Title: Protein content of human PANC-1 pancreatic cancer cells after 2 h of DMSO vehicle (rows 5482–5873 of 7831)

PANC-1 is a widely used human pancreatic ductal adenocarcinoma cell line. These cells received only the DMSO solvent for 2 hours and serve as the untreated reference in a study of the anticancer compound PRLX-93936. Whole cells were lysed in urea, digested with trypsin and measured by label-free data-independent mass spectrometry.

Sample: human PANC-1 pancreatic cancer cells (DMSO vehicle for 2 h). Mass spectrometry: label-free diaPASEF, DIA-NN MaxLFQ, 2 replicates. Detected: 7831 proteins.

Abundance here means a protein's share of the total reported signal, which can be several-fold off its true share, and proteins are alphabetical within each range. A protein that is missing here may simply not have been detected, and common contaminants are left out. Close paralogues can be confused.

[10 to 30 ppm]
- ABHD6 (Monoacylglycerol lipase ABHD6)
- ABLIM3 (Actin-binding LIM protein 3)
- ACOX3 (Peroxisomal acyl-coenzyme A oxidase 3)
- ACSS1 (Acetyl-coenzyme A synthetase 2-like, mitochondrial)
- ACTR8 (Actin-related protein 8)
- AFG1L (AFG1-like ATPase)
- AGO1 (Protein argonaute-1)
- AGO3 (Protein argonaute-3)
- AGPAT2 (1-acyl-sn-glycerol-3-phosphate acyltransferase beta)
- AKAP10 (A-kinase anchor protein 10, mitochondrial)
- ALKBH3 (Alpha-ketoglutarate-dependent dioxygenase alkB homolog 3)
- AMDHD2 (N-acetylglucosamine-6-phosphate deacetylase)
- AMMECR1 (Nuclear protein AMMECR1)
- ANAPC4 (Anaphase-promoting complex subunit 4)
- ANGEL2 (Protein angel homolog 2)
- ANKRD13A (Ankyrin repeat domain-containing protein 13A)
- ANKRD16 (Ankyrin repeat domain-containing protein 16)
- ANKRD54 (Ankyrin repeat domain-containing protein 54)
- ANO10 (Anoctamin-10)
- AP1S2 (AP-1 complex subunit sigma-2)
- APBB2 (Amyloid beta precursor protein binding family B member 2)
- ARFRP1 (ADP-ribosylation factor-related protein 1)
- ARHGEF17 (Rho guanine nucleotide exchange factor 17)
- ARMC5 (Armadillo repeat-containing protein 5)
- ARNT (Aryl hydrocarbon receptor nuclear translocator)
- ARPIN (Arpin)
- ASB3 (Ankyrin repeat and SOCS box protein 3)
- ATF6B (Cyclic AMP-dependent transcription factor ATF-6 beta)
- ATF7IP (Activating transcription factor 7-interacting protein 1)
- ATP9B (Probable phospholipid-transporting ATPase IIB)
- BANP (Protein BANP)
- BCL2L2 (Bcl-2-like protein 2)
- BCOR (BCL-6 corepressor)
- BIN3 (Bridging integrator 3)
- BLOC1S4 (Biogenesis of lysosome-related organelles complex 1 subunit 4)
- BMP2K (BMP-2-inducible protein kinase)
- C19orf47 (Uncharacterized protein C19orf47)
- C1orf226 (Uncharacterized protein C1orf226)
- C1orf52 (UPF0690 protein C1orf52)
- C6orf47 (Uncharacterized protein C6orf47)
- CABLES1 (CDK5 and ABL1 enzyme substrate 1)
- CAMLG (Guided entry of tail-anchored proteins factor CAMLG)
- CASZ1 (Zinc finger protein castor homolog 1)
- CAV2 (Caveolin-2)
- CBR4 (3-oxoacyl-[acyl-carrier-protein] reductase)
- CCDC167 (Coiled-coil domain-containing protein 167)
- CCDC9B (Coiled-coil domain-containing protein 9B)
- CCN2 (CCN family member 2)
- CCNY (Cyclin-Y)
- CD58 (Lymphocyte function-associated antigen 3)
- CDC34 (Ubiquitin-conjugating enzyme E2 R1)
- CDIN1 (CDAN1-interacting nuclease 1)
- CDK11A (Cyclin-dependent kinase 11A)
- CDK16 (Cyclin-dependent kinase 16)
- CDK5RAP2 (CDK5 regulatory subunit-associated protein 2)
- CDKN2C (Cyclin-dependent kinase 4 inhibitor C)
- CENPI (Centromere protein I)
- CENPS (Centromere protein S)
- CEP250 (Centrosome-associated protein CEP250)
- CEP290 (Centrosomal protein of 290 kDa)
- CEP83 (Centrosomal protein of 83 kDa)
- CETN3 (Centrin-3)
- CFDP1 (Craniofacial development protein 1)
- CGN (Cingulin)
- CHD2 (Chromodomain-helicase-DNA-binding protein 2)
- CHD7 (Chromodomain-helicase-DNA-binding protein 7)
- CLASRP (CLK4-associating serine/arginine rich protein)
- CMIP (C-Maf-inducing protein)
- CNOT11 (CCR4-NOT transcription complex subunit 11)
- CNOT6L (CCR4-NOT transcription complex subunit 6-like)
- COG3 (Conserved oligomeric Golgi complex subunit 3)
- COG8 (Conserved oligomeric Golgi complex subunit 8)
- CRELD1 (Protein disulfide isomerase CRELD1)
- CRTC1 (CREB-regulated transcription coactivator 1)
- CSNK1E (Casein kinase I isoform epsilon)
- CTPS2 (CTP synthase 2)
- CTU2 (Cytoplasmic tRNA 2-thiolation protein 2)
- CWC25 (Pre-mRNA-splicing factor CWC25 homolog)
- CWF19L2 (CWF19-like protein 2)
- CXorf38 (Uncharacterized protein CXorf38)
- CYTH1 (Cytohesin-1)
- D2HGDH (D-2-hydroxyglutarate dehydrogenase, mitochondrial)
- DAZAP2 (DAZ-associated protein 2)
- DCAF6 (DDB1- and CUL4-associated factor 6)
- DDX12P (Putative ATP-dependent DNA helicase DDX12)
- DDX59 (Probable ATP-dependent RNA helicase DDX59)
- DENND4C (DENN domain-containing protein 4C)
- DHRS1 (Dehydrogenase/reductase SDR family member 1)
- DHX35 (Probable ATP-dependent RNA helicase DHX35)
- DNLZ (DNL-type zinc finger protein)
- DTL (Denticleless protein homolog)
- DTWD2 (tRNA-uridine aminocarboxypropyltransferase 2)
- DYNC2I2 (Cytoplasmic dynein 2 intermediate chain 2)
- DYRK1B (Dual specificity tyrosine-phosphorylation-regulated kinase 1B)
- EEIG1 (Early estrogen-induced gene 1 protein)
- EFCAB14 (EF-hand calcium-binding domain-containing protein 14)
- ELFN1 (Protein ELFN1)
- ELP3 (Elongator complex protein 3)
- ELP5 (Elongator complex protein 5)
- EMB (Embigin)
- ENG (Endoglin)
- ENOSF1 (Mitochondrial enolase superfamily member 1)
- EPHB4 (Ephrin type-B receptor 4)
- ERCC1 (DNA excision repair protein ERCC-1)
- ERO1B (ERO1-like protein beta)
- ETNK1 (Ethanolamine kinase 1)
- EXT2 (Exostosin-2)
- FAIM (Fas apoptotic inhibitory molecule 1)
- FAM169A (Soluble lamin-associated protein of 75 kDa)
- FAM204A (Protein FAM204A)
- FAM98C (Protein FAM98C)
- FASTKD1 (FAST kinase domain-containing protein 1, mitochondrial)
- FBRS (Probable fibrosin-1)
- FBXL12 (F-box/LRR-repeat protein 12)
- FBXO38 (F-box only protein 38)
- FBXO7 (F-box only protein 7)
- FCHSD1 (F-BAR and double SH3 domains protein 1)
- FCHSD2 (F-BAR and double SH3 domains protein 2)
- FEZ2 (Fasciculation and elongation protein zeta-2)
- FGFR1OP2 (FGFR1 oncogene partner 2)
- FIGNL1 (Fidgetin-like protein 1)
- FIRRM (FIGNL1-interacting regulator of recombination and mitosis)
- FIZ1 (Flt3-interacting zinc finger protein 1)
- FKBPL (FK506-binding protein-like)
- FOCAD (Focadhesin)
- FOSL2 (Fos-related antigen 2)
- FOXL2 (Forkhead box protein L2)
- FRA10AC1 (Protein FRA10AC1)
- GALNT10 (Polypeptide N-acetylgalactosaminyltransferase 10)
- GEMIN2 (Gem-associated protein 2)
- GINS1 (DNA replication complex GINS protein PSF1)
- GINS4 (DNA replication complex GINS protein SLD5)
- GLCE (D-glucuronyl C5-epimerase)
- GNAI1 (Guanine nucleotide-binding protein G(i) subunit alpha-1)
- GNB1L (Guanine nucleotide-binding protein subunit beta-like protein 1)
- GNG10 (Guanine nucleotide-binding protein G(I)/G(S)/G(O) subunit gamma-10)
- GOLGA7 (Golgin subfamily A member 7)
- GOLT1B (Vesicle transport protein GOT1B)
- GPATCH2 (G patch domain-containing protein 2)
- GPD1L (Glycerol-3-phosphate dehydrogenase 1-like protein)
- GPR89A (Golgi pH regulator A)
- GTF2H4 (General transcription factor IIH subunit 4)
- GTPBP3 (5-taurinomethyluridine-[tRNA] synthase subunit GTPB3, mitochondrial)
- HDAC4 (Histone deacetylase 4)
- HECTD4 (Probable E3 ubiquitin-protein ligase HECTD4)
- HERPUD2 (Homocysteine-responsive endoplasmic reticulum-resident ubiquitin-like domain member 2 protein)
- HMGCR (3-hydroxy-3-methylglutaryl-coenzyme A reductase)
- HOMER1 (Homer protein homolog 1)
- HOMER2 (Homer protein homolog 2)
- HPF1 (Histone PARylation factor 1)
- HSP90AA5P (Putative heat shock protein HSP 90-alpha A5)
- HYI (Putative hydroxypyruvate isomerase)
- IFRD1 (Interferon-related developmental regulator 1)
- INTS6 (Integrator complex subunit 6)
- INTS6L (Integrator complex subunit 6-like)
- IP6K1 (Inositol hexakisphosphate kinase 1)
- IRS1 (Insulin receptor substrate 1)
- ISG20 (Interferon-stimulated gene 20 kDa protein)
- ITGB3 (Integrin beta-3)
- KCTD9 (BTB/POZ domain-containing protein KCTD9)
- KDM3A (Lysine-specific demethylase 3A)
- KIF16B (Kinesin-like protein KIF16B)
- KLF16 (Krueppel-like factor 16)
- KLHL12 (Kelch-like protein 12)
- LARP6 (La-related protein 6)
- LOXL2 (Lysyl oxidase homolog 2)
- LRRC41 (Leucine-rich repeat-containing protein 41)
- LRRC8A (Volume-regulated anion channel subunit LRRC8A)
- LTBP2 (Latent-transforming growth factor beta-binding protein 2)
- MACO1 (Macoilin)
- MAGED1 (Melanoma-associated antigen D1)
- MAN1A2 (Mannosyl-oligosaccharide 1,2-alpha-mannosidase IB)
- MAN2A1 (Alpha-mannosidase 2)
- MAPK7 (Mitogen-activated protein kinase 7)
- MAPKAP1 (Target of rapamycin complex 2 subunit MAPKAP1)
- MAPKAPK3 (MAP kinase-activated protein kinase 3)
- MARF1 (Meiosis regulator and mRNA stability factor 1)
- MARK3 (MAP/microtubule affinity-regulating kinase 3)
- MB (Myoglobin)
- MBD1 (Methyl-CpG-binding domain protein 1)
- MCM3AP (Germinal-center associated nuclear protein)
- MED11 (Mediator of RNA polymerase II transcription subunit 11)
- MED13L (Mediator of RNA polymerase II transcription subunit 13-like)
- MED28 (Mediator of RNA polymerase II transcription subunit 28)
- MED7 (Mediator of RNA polymerase II transcription subunit 7)
- MEF2D (Myocyte-specific enhancer factor 2D)
- METTL14 (N(6)-adenosine-methyltransferase non-catalytic subunit METTL14)
- METTL15 (12S rRNA N(4)-cytidine methyltransferase METTL15)
- METTL17 (Ribosome assembly protein METTL17, mitochondrial)
- MICA (MHC class I polypeptide-related sequence A)
- MINDY3 (Ubiquitin carboxyl-terminal hydrolase MINDY-3)
- MITD1 (MIT domain-containing protein 1)
- MMAA (Methylmalonic aciduria type A protein, mitochondrial)
- MON1B (Vacuolar fusion protein MON1 homolog B)
- MSANTD2 (Myb/SANT-like DNA-binding domain-containing protein 2)
- MSI1 (RNA-binding protein Musashi homolog 1)
- MTHFR (Methylenetetrahydrofolate reductase (NADPH))
- MYBL1 (Myb-related protein A)
- NCK2 (Cytoplasmic protein NCK2)
- NCOA2 (Nuclear receptor coactivator 2)
- NCOA6 (Nuclear receptor coactivator 6)
- NDEL1 (Nuclear distribution protein nudE-like 1)
- NDFIP1 (NEDD4 family-interacting protein 1)
- NDRG1 (Protein NDRG1)
- NF1 (Neurofibromin)
- NFKBIE (NF-kappa-B inhibitor epsilon)
- NKIRAS2 (NF-kappa-B inhibitor-interacting Ras-like protein 2)
- NKTR (NK-tumor recognition protein)
- NLRX1 (NLR family member X1)
- NME6 (Nucleoside diphosphate kinase 6)
- NMT2 (Glycylpeptide N-tetradecanoyltransferase 2)
- NOS1AP (Carboxyl-terminal PDZ ligand of neuronal nitric oxide synthase protein)
- NRP1 (Neuropilin-1)
- NSD1 (Histone-lysine N-methyltransferase, H3 lysine-36 specific)
- NSMAF (Protein FAN)
- NSMCE3 (Non-structural maintenance of chromosomes element 3 homolog)
- NUB1 (NEDD8 ultimate buster 1)
- NUDT14 (Uridine diphosphate glucose pyrophosphatase NUDT14)
- NUDT8 (Mitochondrial coenzyme A diphosphatase NUDT8)
- NVL (Nuclear valosin-containing protein-like)
- ORMDL3 (ORM1-like protein 3)
- PARS2 (Probable proline--tRNA ligase, mitochondrial)
- PCBP4 (Poly(rC)-binding protein 4)
- PCYOX1L (Prenylcysteine oxidase 1-like)
- PEAK1 (Inactive tyrosine-protein kinase PEAK1)
- PET117 (Protein PET117 homolog, mitochondrial)
- PEX6 (Peroxisomal ATPase PEX6)
- PHF2 (Lysine-specific demethylase PHF2)
- PI4KB (Phosphatidylinositol 4-kinase beta)
- PIGO (GPI ethanolamine phosphate transferase 3, catalytic subunit)
- PIK3R1 (Phosphatidylinositol 3-kinase regulatory subunit alpha)
- PKNOX1 (Homeobox protein PKNOX1)
- PLCE1 (1-phosphatidylinositol 4,5-bisphosphate phosphodiesterase epsilon-1)
- PLEKHO2 (Pleckstrin homology domain-containing family O member 2)
- PLIN4 (Perilipin-4)
- PLSCR1 (Phospholipid scramblase 1)
- PNPO (Pyridoxine-5'-phosphate oxidase)
- POC5 (Centrosomal protein POC5)
- POGK (Pogo transposable element with KRAB domain)
- POLR3B (DNA-directed RNA polymerase III subunit RPC2)
- POM121 (Nuclear envelope pore membrane protein POM 121)
- PPCDC (Phosphopantothenoylcysteine decarboxylase)
- PRELID3B (PRELI domain containing protein 3B)
- PRKAA2 (5'-AMP-activated protein kinase catalytic subunit alpha-2)
- PRKD2 (Serine/threonine-protein kinase D2)
- PROSER3 (Proline and serine-rich protein 3)
- PRPF18 (Pre-mRNA-splicing factor 18)
- PTPRK (Receptor-type tyrosine-protein phosphatase kappa)
- PUDP (Pseudouridine-5'-phosphatase)
- PUS3 (tRNA pseudouridine(38/39) synthase)
- R3HDM1 (R3H domain-containing protein 1)
- RAB3IP (Rab-3A-interacting protein)
- RAI1 (Retinoic acid-induced protein 1)
- RAVER2 (Ribonucleoprotein PTB-binding 2)
- REL (Proto-oncogene c-Rel)
- RELB (Transcription factor RelB)
- RFX1 (MHC class II regulatory factor RFX1)
- RFX5 (DNA-binding protein RFX5)
- RINT1 (RAD50-interacting protein 1)
- RIOK2 (Serine/threonine-protein kinase RIO2)
- RNASEH1 (Ribonuclease H1)
- RND3 (Rho-related GTP-binding protein RhoE)
- RNF11 (RING finger protein 11)
- RNF216 (E3 ubiquitin-protein ligase RNF216)
- ROR1 (Inactive tyrosine-protein kinase transmembrane receptor ROR1)
- RPP21 (Ribonuclease P protein subunit p21)
- RUNX1 (Runt-related transcription factor 1)
- RUSC1 (AP-4 complex accessory subunit RUSC1)
- RUSF1 (RUS family member 1)
- SDHD (Succinate dehydrogenase [ubiquinone] cytochrome b small subunit, mitochondrial)
- SELENOH (Selenoprotein H)
- SEPHS2 (Selenide, water dikinase 2)
- SERINC1 (Serine incorporator 1)
- SETD2 (Histone-lysine N-methyltransferase SETD2)
- SFXN2 (Sideroflexin-2)
- SH2B1 (SH2B adapter protein 1)
- SH3BP5L (SH3 domain-binding protein 5-like)
- SIK3 (Serine/threonine-protein kinase SIK3)
- SIPA1L1 (Signal-induced proliferation-associated 1-like protein 1)
- SKI (Ski oncogene)
- SLC19A1 (Reduced folate transporter)
- SLC44A1 (Choline transporter-like protein 1)
- SMARCA2 (SWI/SNF-related matrix-associated actin-dependent regulator of chromatin subfamily A member 2)
- SMC6 (Structural maintenance of chromosomes protein 6)
- SMYD2 (N-lysine methyltransferase SMYD2)
- SNX16 (Sorting nexin-16)
- SORL1 (Sortilin-related receptor)
- SOS1 (Son of sevenless homolog 1)
- SPAST (Spastin)
- SPG11 (Spatacsin)
- SPG7 (Mitochondrial inner membrane m-AAA protease component paraplegin)
- STK17A (Serine/threonine-protein kinase 17A)
- STX10 (Syntaxin-10)
- STX16 (Syntaxin-16)
- SVIP (Small VCP/p97-interacting protein)
- SYNRG (Synergin gamma)
- TADA2B (Transcriptional adapter 2-beta)
- TAF1 (Transcription initiation factor TFIID subunit 1)
- TANK (TRAF family member-associated NF-kappa-B activator)
- TASOR (Protein TASOR)
- TBC1D10A (TBC1 domain family member 10A)
- TBCEL (Tubulin-specific chaperone cofactor E-like protein)
- TBL1X (F-box-like/WD repeat-containing protein TBL1X)
- TBPL1 (TATA box-binding protein-like 1)
- TCF20 (Transcription factor 20)
- TCP11L1 (T-complex protein 11-like protein 1)
- TCTN3 (Tectonic-3)
- TELO2 (Telomere length regulation protein TEL2 homolog)
- TENT4B (Terminal nucleotidyltransferase 4B)
- TEX2 (Testis-expressed protein 2)
- TLE5 (TLE family member 5)
- TLK1 (Serine/threonine-protein kinase tousled-like 1)
- TMCC1 (Transmembrane and coiled-coil domains protein 1)
- TMEM131 (Transmembrane protein 131)
- TMEM237 (Transmembrane protein 237)
- TMTC3 (Protein O-mannosyl-transferase TMTC3)
- TOP3A (DNA topoisomerase 3-alpha)
- TOPBP1 (DNA topoisomerase 2-binding protein 1)
- TOR1A (Torsin-1A)
- TPCN1 (Two pore channel protein 1)
- TRAM1 (Translocating chain-associated membrane protein 1)
- TRIM5 (Tripartite motif-containing protein 5)
- TRIT1 (tRNA dimethylallyltransferase)
- TSEN15 (tRNA-splicing endonuclease subunit Sen15)
- TSEN54 (tRNA-splicing endonuclease subunit Sen54)
- TTC14 (Tetratricopeptide repeat protein 14)
- TTI2 (TELO2-interacting protein 2)
- TWNK (Twinkle mtDNA helicase)
- UNC93B1 (Protein unc-93 homolog B1)
- URGCP (Up-regulator of cell proliferation)
- USP33 (Ubiquitin carboxyl-terminal hydrolase 33)
- USP34 (Ubiquitin carboxyl-terminal hydrolase 34)
- USP37 (Ubiquitin carboxyl-terminal hydrolase 37)
- VEZT (Vezatin)
- VPS39 (Vam6/Vps39-like protein)
- WDR41 (WD repeat-containing protein 41)
- WDR53 (WD repeat-containing protein 53)
- WDR83 (WD repeat domain-containing protein 83)
- XPO6 (Exportin-6)
- XXYLT1 (Xyloside xylosyltransferase 1)
- YAE1 (Protein YAE1 homolog)
- ZCCHC17 (Zinc finger CCHC domain-containing protein 17)
- ZFAND3 (AN1-type zinc finger protein 3)
- ZFC3H1 (Zinc finger C3H1 domain-containing protein)
- ZFYVE21 (Zinc finger FYVE domain-containing protein 21)
- ZKSCAN1 (Zinc finger protein with KRAB and SCAN domains 1)
- ZMIZ1 (Zinc finger MIZ domain-containing protein 1)
- ZMYM2 (Zinc finger MYM-type protein 2)
- ZMYND11 (Zinc finger MYND domain-containing protein 11)
- ZNF106 (Zinc finger protein 106)
- ZNF451 (E3 SUMO-protein ligase ZNF451)
- ZNF512 (Zinc finger protein 512)
- ZNF629 (Zinc finger protein 629)
- ZNF644 (Zinc finger protein 644)
- ZNF780A (Zinc finger protein 780A)
- ZNF845 (Zinc finger protein 845)
- ZNHIT3 (Zinc finger HIT domain-containing protein 3)
- ZSWIM8 (Zinc finger SWIM domain-containing protein 8)

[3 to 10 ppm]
- ACTR1B (Beta-centractin)
- ANKRD39 (Ankyrin repeat domain-containing protein 39)
- ASPHD1 (Aspartate beta-hydroxylase domain-containing protein 1)
- B4GALT4 (Beta-1,4-galactosyltransferase 4)
- BBLN (Bublin coiled-coil protein)
- BRD7 (Bromodomain-containing protein 7)
- CCDC25 (Coiled-coil domain-containing protein 25)
- CDR2 (Cerebellar degeneration-related protein 2)
- CHTF18 (Chromosome transmission fidelity protein 18 homolog)
- CYGB (Cytoglobin)
- DDX11 (ATP-dependent DNA helicase DDX11)
- FBLN1 (Fibulin-1)
- FPGT (Fucose-1-phosphate guanylyltransferase)
- GMIP (GEM-interacting protein)
- GORAB (RAB6-interacting golgin)
- GPC1 (Glypican-1)
- HEATR6 (HEAT repeat-containing protein 6)
- HYLS1 (Centriolar and ciliogenesis-associated protein HYLS1)
- LRRC8D (Volume-regulated anion channel subunit LRRC8D)
- MEX3D (RNA-binding protein MEX3D)
- PARP2 (Poly [ADP-ribose] polymerase 2)
- PIK3R2 (Phosphatidylinositol 3-kinase regulatory subunit beta)
- PREX1 (Phosphatidylinositol 3,4,5-trisphosphate-dependent Rac exchanger 1 protein)
- RAB30 (Ras-related protein Rab-30)
- RAD54B (DNA repair and recombination protein RAD54B)
- RNF220 (E3 ubiquitin-protein ligase RNF220)
- S100A3 (Protein S100-A3)
- SHB (SH2 domain-containing adapter protein B)
- SUPT20H (Transcription factor SPT20 homolog)
- TEX30 (Testis-expressed protein 30)
- URB2 (Unhealthy ribosome biogenesis protein 2 homolog)
- VPS37A (Vacuolar protein sorting-associated protein 37A)
- ZCCHC3 (Zinc finger CCHC domain-containing protein 3)
- ZFYVE1 (Zinc finger FYVE domain-containing protein 1)